== Oryza sativa Large ribosomal subunit protein uL18c (RPL18) ==

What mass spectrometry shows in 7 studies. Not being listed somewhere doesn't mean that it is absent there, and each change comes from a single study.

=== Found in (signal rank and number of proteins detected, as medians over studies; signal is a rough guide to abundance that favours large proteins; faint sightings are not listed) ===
leaf  #490 of 6200 (5 studies, 410 to 1800)
seedling  #700 of 4200 (1 study)
shoot (Oryza sativa with Rhizoctonia solani)  #1900 of 4300 (1 study)
shoot  #1900 of 4300 (1 study)
leaf (Oryza sativa with Magnaporthe oryzae)  #1600 of 2300 (1 study)